# Cytochrome P450, family 89, subfamily A, polypeptide 5 (CYP89A5) in Arabidopsis thaliana [Q9XIQ1]

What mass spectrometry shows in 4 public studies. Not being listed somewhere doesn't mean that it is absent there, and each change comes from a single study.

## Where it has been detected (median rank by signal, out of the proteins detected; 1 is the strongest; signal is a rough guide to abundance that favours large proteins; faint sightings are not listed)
- seed  no. 1500 of 7800 (1 study)
- root  no. 2900 of 4800 (1 study)
- whole plant  no. 6100 of 10000 (1 study)

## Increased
- var1-1 mutant vs wild type, under cold stress at 12 °C — whole Arabidopsis thaliana plants — 1.6× (n=3)